**Rat left ventricular myocardium at baseline, before coronary occlusion (1 to 466 of 3264)**

Left ventricular tissue was taken from male Sprague-Dawley rats immediately after the chest was opened, before any coronary artery ligation. These hearts are the untreated baseline in a study of ischemia-reperfusion injury with and without ischemic preconditioning.

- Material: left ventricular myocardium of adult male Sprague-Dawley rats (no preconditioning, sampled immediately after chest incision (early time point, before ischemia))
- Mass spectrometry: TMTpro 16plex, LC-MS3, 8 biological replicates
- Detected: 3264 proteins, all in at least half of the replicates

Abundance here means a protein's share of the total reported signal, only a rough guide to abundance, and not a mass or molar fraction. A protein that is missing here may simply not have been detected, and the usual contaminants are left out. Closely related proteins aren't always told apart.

symbol,protein,abundance (ppm)
Ttn,Titin,71000
Myh6,Myosin-6,9200
Atp5f1a,ATP synthase subunit alpha,8400
Plec,Plectin 8,7300
Mybpc3,"Myosin-binding protein C, cardiac-type",6900
Myom1,Myomesin 1,6600
Nnt,Proton-translocating NAD(P)(+) transhydrogenase,6600
Aco2,"Aconitate hydratase, mitochondrial",6000
Myom2,Myomesin 2,5600
Atp5f1b,"ATP synthase F(1) complex catalytic subunit beta, mitochondrial",5400
Vcl,Vinculin,5200
Mdh2,"Malate dehydrogenase, mitochondrial",5000
Dsp,Desmoplakin,4800
Ckm,Creatine kinase,4500
Hadha,"Trifunctional enzyme subunit alpha, mitochondrial",4500
Dmd,Dystrophin,4100
Myl3,Myosin light chain 3,4100
Ldhb,L-lactate dehydrogenase B chain,3800
Flnc,Filamin-C,3700
Obscn,Non-specific serine/threonine protein kinase,3500
Ndufs1,"NADH-ubiquinone oxidoreductase 75 kDa subunit, mitochondrial",3500
Dync1h1,Cytoplasmic dynein 1 heavy chain 1,3400
Naca,Nascent polypeptide-associated complex subunit alpha,3300
Idh2,"Isocitrate dehydrogenase [NADP], mitochondrial",3300
Cs,"Citrate synthase, mitochondrial",3200
Mb,Myoglobin,3200
Myl2,"Myosin regulatory light chain 2, ventricular/cardiac muscle isoform",3200
Acadl,"Long-chain specific acyl-CoA dehydrogenase, mitochondrial",3000
Sucla2,Succinate-CoA ligase subunit beta,3000
Col6a3,Collagen type VI alpha 3 chain,3000
Acsl1,Long-chain-fatty-acid--CoA ligase 1,3000
Pgk1,Phosphoglycerate kinase 1,2900
Oxct1,"Succinyl-CoA:3-ketoacid coenzyme A transferase 1, mitochondrial",2900
Atp5f1c,"ATP synthase F(1) complex subunit gamma, mitochondrial",2800
Hspa8,Heat shock cognate 71 kDa protein,2800
Lama2,Laminin subunit alpha 2,2700
Anxa6,Annexin,2700
Fh,"Fumarate hydratase, mitochondrial",2700
Acat1,"Acetyl-CoA acetyltransferase, mitochondrial",2700
Lrpprc,"Leucine-rich PPR motif-containing protein, mitochondrial",2600
Aldh6a1,"Methylmalonate-semialdehyde dehydrogenase [acylating], mitochondrial",2600
Acadvl,"Acyl-Coenzyme A dehydrogenase, very long chain",2600
Pygm,"Alpha-1,4 glucan phosphorylase",2600
C3,Complement C3,2500
Uqcrc2,"Cytochrome b-c1 complex subunit 2, mitochondrial",2500
Vwa8,von Willebrand factor A domain-containing 8,2400
Hspg2,Heparan sulfate proteoglycan 2,2400
Acaa2,"3-ketoacyl-CoA thiolase, mitochondrial",2300
Tln1,"RCG55135, isoform CRA_b",2300
Hspa9,"Stress-70 protein, mitochondrial",2300
Agl,Glycogen debranching enzyme,2300
Myh9,Myosin-9,2300
Etfdh,"Electron transfer flavoprotein-ubiquinone oxidoreductase, mitochondrial",2200
Cltc,Clathrin heavy chain,2200
Des,Desmin,2200
Pcca,"Propionyl-CoA carboxylase alpha chain, mitochondrial",2200
Hadhb,"Trifunctional enzyme subunit beta, mitochondrial",2100
LOC100911417,"ATP synthase F(0) complex subunit B1, mitochondrial",2100
Cryab,Alpha-crystallin B chain,2100
Eef2,Elongation factor 2,2100
Tln2,Talin 2,2100
Mdh1,"Malate dehydrogenase, cytoplasmic",2100
Etfa,"Electron transfer flavoprotein subunit alpha, mitochondrial",2100
Cox4i1,"Cytochrome c oxidase subunit 4 isoform 1, mitochondrial",2100
Dld,"Dihydrolipoyl dehydrogenase, mitochondrial",2000
Tufm,"Elongation factor Tu, mitochondrial",2000
Got2,"Aspartate aminotransferase, mitochondrial",2000
Plin4,Perilipin 4,2000
Got1,"Aspartate aminotransferase, cytoplasmic",2000
Vdac1,Voltage-dependent anion-selective channel protein 1,2000
Tnni3,"Troponin I, cardiac muscle",2000
Atp5me,"ATP synthase F(0) complex subunit e, mitochondrial",2000
Crat,Carnitine O-acetyltransferase,1900
Npepps,Aminopeptidase,1900
Aifm1,"Apoptosis-inducing factor 1, mitochondrial",1900
Sdha,"Succinate dehydrogenase [ubiquinone] flavoprotein subunit, mitochondrial",1900
Ckmt2,"Creatine kinase S-type, mitochondrial",1900
Pfkm,ATP-dependent 6-phosphofructokinase,1900
Aldoa,Fructose-bisphosphate aldolase A,1900
Flna,Filamin A,1900
Ogdh,2-oxoglutarate dehydrogenase complex component E1,1900
Tpi1,Triosephosphate isomerase,1900
Pdhb,"Pyruvate dehydrogenase E1 component subunit beta, mitochondrial",1800
Eno3,Beta-enolase,1800
Suclg1,Succinate--CoA ligase,1800
Map4,Microtubule-associated protein,1700
Suclg2,Succinate-CoA ligase subunit beta,1700
Tmpo,"Lamina-associated polypeptide 2, isoform beta",1700
Hbb,Hemoglobin subunit beta-1,1700
Aldh2,"Aldehyde dehydrogenase, mitochondrial",1700
A1m,Alpha-1-macroglobulin,1700
Hk1,Hexokinase-1,1600
Lamb1,Laminin subunit beta 1,1600
Ndufa9,"NADH dehydrogenase [ubiquinone] 1 alpha subcomplex subunit 9, mitochondrial",1600
Cycs,"Cytochrome c, somatic",1600
Slc25a4,ADP/ATP translocase,1600
Myh7,Myosin-7,1600
Ndufv1,"NADH dehydrogenase [ubiquinone] flavoprotein 1, mitochondrial",1500
Atp5po,"ATP synthase peripheral stalk subunit OSCP, mitochondrial",1500
Acad9,"Complex I assembly factor ACAD9, mitochondrial",1500
Idh3a,Isocitrate dehydrogenase,1500
Fabp3,"Fatty acid-binding protein, heart",1500
Myoz2,Myozenin 2,1500
Idh3b,Isocitrate dehydrogenase (NAD(+)) 3 non-catalytic subunit beta,1500
Atp2a2,Sarcoplasmic/endoplasmic reticulum calcium ATPase 2,1500
Srl,Sarcalumenin,1500
Uqcrc1,"Cytochrome b-c1 complex subunit 1, mitochondrial",1500
Pgm1,Pgm1 protein,1400
Sptb,"Spectrin, beta, erythrocytic",1400
Lonp1,"Lon protease homolog, mitochondrial",1400
Dlat,"Dihydrolipoyllysine-residue acetyltransferase component of pyruvate dehydrogenase complex, mitochondrial",1400
Acads,"Short-chain specific acyl-CoA dehydrogenase, mitochondrial",1400
Akr1b1,Aldo-keto reductase family 1 member B1,1400
Echs1,"Enoyl-CoA hydratase, mitochondrial",1400
Ndufv2,"NADH dehydrogenase [ubiquinone] flavoprotein 2, mitochondrial",1400
Ndufs2,"NADH dehydrogenase [ubiquinone] iron-sulfur protein 2, mitochondrial",1400
Uba1,Ubiquitin-like modifier-activating enzyme 1,1400
Ccdc141,Coiled-coil domain-containing protein 141,1400
Acsf2,"Medium-chain acyl-CoA ligase ACSF2, mitochondrial",1400
Hsp90ab1,Heat shock protein HSP 90-beta,1300
Synpo2,Synaptopodin-2,1300
Lmna,"Lamin A, isoform CRA_b",1300
Sorbs1,Sorbin and SH3 domain-containing protein 1,1300
Ctnna1,"Catenin (Cadherin associated protein), alpha 1",1300
Pgam2,Phosphoglycerate mutase 2,1300
Hspe1,"10 kDa heat shock protein, mitochondrial",1300
P4hb,Protein disulfide-isomerase,1300
Cpt2,"Carnitine O-palmitoyltransferase 2, mitochondrial",1300
Prdx5,"Peroxiredoxin-5, mitochondrial",1300
Ywhae,14-3-3 protein epsilon,1300
Cct8,T-complex protein 1 subunit theta,1300
Hspa5,Endoplasmic reticulum chaperone BiP,1300
Tnnt2,Tnnt2 protein,1300
Atp1a1,Sodium/potassium-transporting ATPase subunit alpha-1,1300
Pdha1,Pyruvate dehydrogenase E1 component subunit alpha,1300
Lamb2,Laminin subunit beta-2,1200
Pccb,"Propionyl coenzyme A carboxylase, beta polypeptide",1200
LOC100360357,"Cytochrome c oxidase, subunit VIIc-like",1200
Ablim1,Actin-binding LIM protein 1,1200
Gpi,Glucose-6-phosphate isomerase,1200
Dlst,"Dihydrolipoyllysine-residue succinyltransferase component of 2-oxoglutarate dehydrogenase complex, mitochondrial",1200
Vcp,Transitional endoplasmic reticulum ATPase,1200
Park7,Parkinson disease protein 7 homolog,1200
Ugp2,UTP--glucose-1-phosphate uridylyltransferase,1200
Slc25a12,"Electrogenic aspartate/glutamate antiporter SLC25A12, mitochondrial",1200
Glud1,"Glutamate dehydrogenase 1, mitochondrial",1200
Ak2,"Adenylate kinase 2, mitochondrial",1200
Aldh5a1,"Succinate-semialdehyde dehydrogenase, mitochondrial",1200
Hspa4,Heat shock 70 kDa protein 4,1200
P56571,"ES1 protein homolog, mitochondrial",1200
Pdia3,"Protein disulfide isomerase associated 3, isoform CRA_b",1200
Cmya5,Cardiomyopathy-associated 5,1200
Ndufs3,"NADH dehydrogenase [ubiquinone] iron-sulfur protein 3, mitochondrial",1200
Ndufa7,NADH dehydrogenase [ubiquinone] 1 alpha subcomplex subunit 7,1200
Fn1,Fibronectin,1200
Hk2,Hexokinase-2,1100
Lamc1,Laminin subunit gamma 1,1100
Jup,Junction plakoglobin,1100
Phb1,Prohibitin 1,1100
Etfb,Electron transfer flavoprotein subunit beta,1100
Sod2,"Superoxide dismutase [Mn], mitochondrial",1100
Pkp2,Plakophilin-2,1100
Lama4,Laminin subunit alpha 4,1100
Tgm2,Protein-glutamine gamma-glutamyltransferase 2,1100
Spta1,"Spectrin, alpha, erythrocytic 1",1100
Acss1,Acetyl-coenzyme A synthetase,1100
Vdac3,Non-selective voltage-gated ion channel VDAC3,1100
Cct6a,Chaperonin-containing TCP1 subunit 6A,1100
Ndufa10,"NADH dehydrogenase [ubiquinone] 1 alpha subcomplex subunit 10, mitochondrial",1100
Dysf,Dysferlin,1100
Cct5,T-complex protein 1 subunit epsilon,1100
Ivd,"Isovaleryl-CoA dehydrogenase, mitochondrial",1100
Hsdl2,Hydroxysteroid dehydrogenase-like protein 2,1100
Cand1,Cullin-associated NEDD8-dissociated protein 1,1100
Hsp90b1,Endoplasmin,1100
Prdx1l1,Peroxiredoxin-1,1100
Maoa,Amine oxidase,1100
Ndufa13,NADH dehydrogenase [ubiquinone] 1 alpha subcomplex subunit 13,1100
Mccc2,"Methylcrotonoyl-CoA carboxylase beta chain, mitochondrial",1000
Casq2,Calsequestrin,1000
Afg3l2,AFG3-like matrix AAA peptidase subunit 2,1000
Fhl2,Four and a half LIM domains protein 2,1000
Myh11,Myosin-11,1000
Hspd1,"60 kDa heat shock protein, mitochondrial",1000
Aldh9a1,4-trimethylaminobutyraldehyde dehydrogenase,1000
Uqcrfs1,"Cytochrome b-c1 complex subunit Rieske, mitochondrial",990
Eci2,Enoyl-CoA delta isomerase 2,980
Letm1,Mitochondrial proton/calcium exchanger protein,980
Mvp,Major vault protein,970
Tns1,Tensin 1,970
Serpina1,Alpha-1-antiproteinase,970
Acot2,"Acyl-coenzyme A thioesterase 2, mitochondrial",960
Anxa2,Annexin A2,960
Atp5mg,"ATP synthase F(0) complex subunit g, mitochondrial",960
Slc25a13,Solute carrier family 25 member 13,950
Sdhb,"Succinate dehydrogenase [ubiquinone] iron-sulfur subunit, mitochondrial",950
Nid1,Nidogen-1,950
Iqgap1,"IQ motif containing GTPase activating protein 1 (Predicted), isoform CRA_b",940
Cox5b,"Cytochrome c oxidase subunit 5B, mitochondrial",940
Phb2,Prohibitin-2,930
H4c2,Histone H4,930
Gstk1,Glutathione S-transferase kappa 1,930
Cavin2,Caveolae-associated protein 2,920
Ech1,"Delta(3,5)-Delta(2,4)-dienoyl-CoA isomerase, mitochondrial",920
Actn2,Actinin alpha 2,920
Psmd2,26S proteasome non-ATPase regulatory subunit 2,920
Pebp1,Phosphatidylethanolamine-binding protein 1,920
Trim72,Tripartite motif-containing protein 72,910
Selenbp1,Methanethiol oxidase,910
Mmut,Methylmalonyl-CoA mutase,900
Prdx3,"Thioredoxin-dependent peroxide reductase, mitochondrial",900
Sod1,Superoxide dismutase,890
Ndufs7,NADH:ubiquinone oxidoreductase core subunit S7,890
Serpinh1,Serpin H1,890
Tpp2,Tripeptidyl-peptidase 2,890
Tagln,Transgelin,890
Dcn,Decorin,880
Flnb,Filamin B,880
Cisd1,CDGSH iron-sulfur domain-containing protein 1,880
Cct2,T-complex protein 1 subunit beta,870
Atp5pd,"ATP synthase peripheral stalk subunit d, mitochondrial",870
Bdh1,"D-beta-hydroxybutyrate dehydrogenase, mitochondrial",870
Eef1a2,Elongation factor 1-alpha 2,870
Ckb,Creatine kinase B-type,870
Hsd17b10,3-hydroxyacyl-CoA dehydrogenase type-2,860
Slc25a11,Mitochondrial 2-oxoglutarate/malate carrier protein,860
Fga,Fibrinogen alpha chain,860
Smyd1,"RCG56113, isoform CRA_a",860
Eea1,Early endosome antigen 1,850
Eprs,Glutamyl-prolyl-tRNA synthetase,850
Nme2,Nucleoside diphosphate kinase B,850
Acadm,"Medium-chain-specific acyl-CoA dehydrogenase, mitochondrial",850
Stip1,Stress-induced-phosphoprotein 1,850
Ndufa6,NADH dehydrogenase [ubiquinone] 1 alpha subcomplex subunit 6,850
Lmnb1,Lamin-B1,840
Hibadh,"3-hydroxyisobutyrate dehydrogenase, mitochondrial",840
Pfn1,Profilin-1,840
Uqcrb,Cytochrome b-c1 complex subunit 7,830
Hbb-b1,Beta-glo,830
Hsp90aa1,Heat shock protein HSP 90-alpha,820
Ak1,Nucleoside-diphosphate kinase,820
Cct7,Chaperonin-containing TCP1 subunit 7,820
Ndufb10,NADH dehydrogenase [ubiquinone] 1 beta subcomplex subunit 10,810
Ddb1,DNA damage-binding protein 1,810
Acacb,Acetyl-CoA carboxylase,810
Lgals1,Galectin-1,810
Ndufc2,NADH dehydrogenase [ubiquinone] 1 subunit C2,800
Pgm5,Phosphoglucomutase 5,800
Pdk1,"[Pyruvate dehydrogenase (acetyl-transferring)] kinase isozyme 1, mitochondrial",800
Cp,Ceruloplasmin,800
Lum,Lumican,800
Ndufa4,"NDUFA4, mitochondrial complex-associated",790
Wdr1,WD repeat-containing protein 1,790
Rps3a,Small ribosomal subunit protein eS1,790
Pdhx,"Pyruvate dehydrogenase complex, component X",790
Ndufs4,"NADH dehydrogenase [ubiquinone] iron-sulfur protein 4, mitochondrial",790
Rps3,Small ribosomal subunit protein uS3,780
Cpt1b,"Carnitine O-palmitoyltransferase 1, muscle isoform",780
Hspb1,Heat shock protein beta-1,780
Sntb1,"Syntrophin, beta 1",780
Csrp3,Cysteine and glycine rich protein 3 N-terminal nuclear localization sequence,770
Hnrnpu,Heterogeneous nuclear ribonucleoprotein U,770
Gc,Vitamin D-binding protein,770
Hprt1,Hypoxanthine-guanine phosphoribosyltransferase,770
Cct3,T-complex protein 1 subunit gamma,770
Ncl,Nucleolin,770
Idh3g,Isocitrate dehydrogenase,770
Ptges2,Prostaglandin E synthase 2,760
Mccc1,"Methylcrotonoyl-CoA carboxylase subunit alpha, mitochondrial",760
Rrbp1,Ribosome-binding protein 1,760
Calr,Calreticulin,760
Dpysl2,Dihydropyrimidinase-related protein 2,760
Prkar2a,cAMP-dependent protein kinase type II-alpha regulatory subunit,750
Ndufb7,NADH dehydrogenase [ubiquinone] 1 beta subcomplex subunit 7,750
Bphl,Biphenyl hydrolase-like (Serine hydrolase),750
Tfrc,Transferrin receptor protein 1,750
Fermt2,FERM domain-containing kindlin 2,750
Col6a1,Collagen type VI alpha 1 chain,740
NADH4,NADH-ubiquinone oxidoreductase chain 4,740
Unc45b,Unc-45 homolog B (C. elegans) (Predicted),740
Pdcd6ip,Programmed cell death 6-interacting protein,740
Trap1,"Heat shock protein 75 kDa, mitochondrial",730
Ywhah,14-3-3 protein eta,720
Hp,Haptoglobin,720
Glod4,Glyoxalase domain-containing protein 4,720
Ppp2r1a,"Protein phosphatase 2 (Formerly 2A), regulatory subunit A (PR 65), alpha isoform, isoform CRA_a",720
Pmpca,Mitochondrial-processing peptidase subunit alpha,720
Itih4,"Inter alpha-trypsin inhibitor, heavy chain 4",710
Timm44,Mitochondrial import inner membrane translocase subunit TIM44,710
Vim,Vimentin,710
Ola1,Obg-like ATPase 1,710
Tagln2,Transgelin-2,710
Iars2,Isoleucine--tRNA ligase,710
Dnm1l,Dynamin-1-like protein,700
Ak3,"GTP:AMP phosphotransferase AK3, mitochondrial",700
Mylk3,Myosin light chain kinase 3,700
Vars1,Valine--tRNA ligase,700
Apool,MICOS complex subunit,690
Ehd1,EH domain-containing protein 1,690
Erlin2,Erlin-2,680
Msn,Moesin,680
Cav1,Caveolin-1,680
Ndufa8,NADH dehydrogenase [ubiquinone] 1 alpha subcomplex subunit 8,670
Tcp1,T-complex protein 1 subunit alpha,670
Col14a1,Collagen type XIV alpha 1 chain,670
Rpl4,60S ribosomal protein L4,670
Oxnad1,"Oxidoreductase NAD-binding domain containing 1 (Predicted), isoform CRA_b",670
Cluh,Clustered mitochondria protein homolog,670
Aldh7a1,Alpha-aminoadipic semialdehyde dehydrogenase,670
Ppif,"Peptidyl-prolyl cis-trans isomerase F, mitochondrial",660
Acot9,Acyl-CoA thioesterase 9,660
Dctn2,Dynactin subunit 2,660
Kif5b,Kinesin-1 heavy chain,660
Chchd3,Coiled-coil-helix-coiled-coil-helix domain-containing 3,660
Psme1,"Proteasome (Prosome, macropain) activator subunit 1",660
Tpt1,Translationally-controlled tumor protein,660
Copa,COPI coat complex subunit alpha,660
Nipsnap2,Glioblastoma amplified sequence,660
Rplp0,Large ribosomal subunit protein uL10,650
Ehd4,EH-domain-containing 4,650
Ilk,Scaffold protein ILK,650
Apoa4,Apolipoprotein A-IV,650
Ephx2,Bifunctional epoxide hydrolase 2,650
Tmod1,Tropomodulin-1,640
Cavin1,Caveolae-associated protein 1,640
Rtn4,Reticulon-4,640
Gpx1,Glutathione peroxidase 1,640
Ndufb11,"NADH dehydrogenase [ubiquinone] 1 beta subcomplex subunit 11, mitochondrial",640
Vdac2,Non-selective voltage-gated ion channel VDAC2,640
Ndufa12,NADH dehydrogenase [ubiquinone] 1 alpha subcomplex subunit 12,640
Fscn1,Fascin,640
Decr1,"2,4-dienoyl-CoA reductase [(3E)-enoyl-CoA-producing], mitochondrial",640
Gfm1,"Elongation factor G, mitochondrial",640
Hibch,"3-hydroxyisobutyryl-CoA hydrolase, mitochondrial",640
Aco1,Cytoplasmic aconitate hydratase,630
Coq9,"Ubiquinone biosynthesis protein COQ9, mitochondrial",630
Copb1,Coatomer subunit beta,630
Ddx1,ATP-dependent RNA helicase DDX1,630
Psmc3,26S proteasome regulatory subunit 6A,630
Ldha,L-lactate dehydrogenase A chain,630
Adh5,Alcohol dehydrogenase class-3,620
Prkar1a,cAMP-dependent protein kinase type I-alpha regulatory subunit,620
Ces1d,Carboxylesterase 1D,620
Sdhc,"Succinate dehydrogenase cytochrome b560 subunit, mitochondrial",620
Eml1,Echinoderm microtubule-associated protein-like 1,620
Speg,Striated muscle-specific serine/threonine-protein kinase,620
Anxa11,Annexin A11,620
Fabp4,"Fatty acid-binding protein, adipocyte",620
Dnaja4,"DnaJ (Hsp40) homolog, subfamily A, member 4",610
ATP8,ATP synthase protein 8,610
Cse1l,Exportin-2,610
Jph2,Junctophilin-2,610
Idh1,Isocitrate dehydrogenase [NADP] cytoplasmic,610
Prdx6,Peroxiredoxin-6,610
Atp1b1,Sodium/potassium-transporting ATPase subunit beta-1,610
Pdia4,Protein disulfide-isomerase A4,610
Clybl,"Citramalyl-CoA lyase, mitochondrial",610
Rps10,Small ribosomal subunit protein eS10,600
Snd1,Staphylococcal nuclease domain-containing protein 1,600
Hpx,Hemopexin,600
Rpl3l,Ribosomal protein L3-like,600
Bcap31,B cell receptor associated protein 31,590
Rps19,Small ribosomal subunit protein eS19,590
Slc25a5,ADP/ATP translocase 2,590
Gsn,Gelsolin,590
Cavin4,Caveolae-associated protein 4,590
Atic,Bifunctional purine biosynthesis protein ATIC,590
Mthfd1,"C-1-tetrahydrofolate synthase, cytoplasmic",590
Rtcb,RNA-splicing ligase RtcB homolog,590
Rpn1,Dolichyl-diphosphooligosaccharide--protein glycosyltransferase subunit 1,590
Psmc2,26S proteasome regulatory subunit 7,580
Adssl1,Adenylosuccinate synthetase isozyme 1,580
Rpl18a,60S ribosomal protein L18a,580
A1i3,Alpha-1-inhibitor 3,580
Por,NADPH--cytochrome P450 reductase,580
Slc25a17,Solute carrier family 25 member 17,580
Cap2,Adenylyl cyclase-associated protein 2,580
Rpl10a,60S ribosomal protein L10a,580
Tomm70,Mitochondrial import receptor subunit TOM70,580
Me3,Malic enzyme 3,580
Ywhag,14-3-3 protein gamma,580
Pnpt1,Polyribonucleotide nucleotidyltransferase,580
Pc,"Pyruvate carboxylase, mitochondrial",580
Gpd1,"Glycerol-3-phosphate dehydrogenase [NAD(+)], cytoplasmic",570
Col6a2,Collagen type VI alpha 2 chain,570
Cand2,Cullin-associated NEDD8-dissociated protein 2,570
Hspb6,Heat shock protein beta-6,570
Map1a,"Microtubule-associated protein 1 A, isoform CRA_c",570
Samm50,Sorting and assembly machinery component 50 homolog,570
Pdpr,Pyruvate dehydrogenase phosphatase regulatory subunit,560
Rps8,Small ribosomal subunit protein eS8,560
Hyou1,Hypoxia up-regulated protein 1,560
Anxa5,Annexin A5,560
Acot13,Acyl-CoA thioesterase 13,560
Xirp1,Xin actin-binding repeat-containing 1,560
Afm,Afamin,560
Ctnnb1,Catenin beta-1,560
Dars1,"Aspartate--tRNA ligase, cytoplasmic",560
Ppia,Peptidyl-prolyl cis-trans isomerase A,550
Rpl23,Large ribosomal subunit protein uL14,550
Nampt,Nicotinamide phosphoribosyltransferase,550
Kank2,KN motif and ankyrin repeat domain-containing protein 2,540
Ktn1,Kinectin 1,540
Pacsin2,Protein kinase C and casein kinase substrate in neurons 2 protein,540
Blmh,Bleomycin hydrolase,540
Cct4,T-complex protein 1 subunit delta,540
Myh14,Myosin heavy chain 14,540
Ndufs8,"NADH dehydrogenase [ubiquinone] iron-sulfur protein 8, mitochondrial",540
Rab7a,Ras-related protein Rab-7a,540
Canx,Calnexin,530
Psma1,Proteasome subunit alpha type-1,530
Stat3,Signal transducer and activator of transcription 3,530
Tnnc1,Cardiac troponin C,530
Q64538,Serine/threonine-protein phosphatase,530
Slc12a7,Solute carrier family 12 member 7,530
Ywhaz,14-3-3 protein zeta/delta,530
Coq8a,"Atypical kinase COQ8A, mitochondrial",530
Txlnb,Taxilin beta,530
Ckap4,Cytoskeleton-associated protein 4,530
Gapdh,Glyceraldehyde-3-phosphate dehydrogenase,530
Arpc2,Actin-related protein 2/3 complex subunit 2,530
Pitrm1,"Presequence protease, mitochondrial",530
Ppp1r12b,"Protein phosphatase 1, regulatory subunit 12B",530
Rpl13a,60S ribosomal protein L13a,520
Flot2,Flotillin-2,520
Tfam,"Transcription factor A, mitochondrial",520
Serpina3l,Ab1-021,520
Apoa1,Apolipoprotein A-I,520
Lmcd1,LIM and cysteine-rich domains 1,520
Tuba8,Tubulin alpha-8 chain,520
Bsg,Basigin,520
Cul3,Cullin-3,520
Fhl1,Four and a half LIM domains 1,520
Blvrb,Biliverdin reductase B,520
Lta4h,Leukotriene A-4 hydrolase,520
Pkm,Pyruvate kinase PKM,510
Q7TP38,Amine oxidase,510
Ccdc51,Mitochondrial potassium channel,510
Psmd3,"Proteasome (Prosome, macropain) 26S subunit, non-ATPase, 3",510
Tomm40,Mitochondrial import receptor subunit TOM40 homolog,510
Cdh13,Cadherin-13,510
Fgb,Fibrinogen beta chain,510
Hsph1,Heat shock protein 105 kDa,510
Hnrnpm,Heterogeneous nuclear ribonucleoprotein M,510
Q7TP11,"6-phosphogluconate dehydrogenase, decarboxylating",510
Dhrs4,Dehydrogenase/reductase SDR family member 4,510
Reep5,Receptor expression-enhancing protein 5,510
Mlycd,"Malonyl-CoA decarboxylase, mitochondrial",500
Dsg2,Desmoglein 2,500
Bckdha,"2-oxoisovalerate dehydrogenase subunit alpha, mitochondrial",500
Serpinc1,Antithrombin-III,500
Ppib,Peptidyl-prolyl cis-trans isomerase B,500
Dtna,"Dystrobrevin, alpha",500
Eif3a,Eukaryotic translation initiation factor 3 subunit A,500
Copb2,"Coatomer protein complex, subunit beta 2 (Beta prime)",500
Dpp3,Dipeptidyl peptidase 3,490
Tkt,Transketolase,490
LOC108349606,60S ribosomal protein L7a,490
Ndufa2,NADH:ubiquinone oxidoreductase subunit A2,490
Prdx2,Peroxiredoxin-2,490
Plg,Plasminogen,490
Psmc5,26S proteasome regulatory subunit 8,480
Cyc1,Cytochrome c-1,480
Ndufb3,NADH dehydrogenase [ubiquinone] 1 beta subcomplex subunit 3,480
Klhl41,Kelch-like protein 41,480
RGD1564606,Similar to 60S ribosomal protein L23a,480

The most abundant proteins are sarcomeric components (titin, myosin-6, cardiac myosin-binding protein C, myomesins) and mitochondrial enzymes of oxidative phosphorylation, the citric acid cycle and fatty acid oxidation, as expected for cardiomyocytes. Titin ranks highest partly because its great size yields many peptides. Complement C3, collagen VI, laminin and perlecan come from blood and extracellular matrix within the tissue.